## ARL8B, ADP ribosylation factor like GTPase 8B in Chlorocebus sabaeus

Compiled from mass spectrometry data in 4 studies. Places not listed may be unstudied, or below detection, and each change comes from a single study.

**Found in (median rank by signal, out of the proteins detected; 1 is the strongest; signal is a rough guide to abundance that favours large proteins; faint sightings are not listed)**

• COS-7 cells	#1900 of 7900 (1 study)
• Vero E6 cells (Chlorocebus sabaeus with Severe acute respiratory syndrome coronavirus 2)	#1500 of 4400 (3 studies, 770 to 2600)
• Vero E6 cells	#3000 of 6100 (1 study)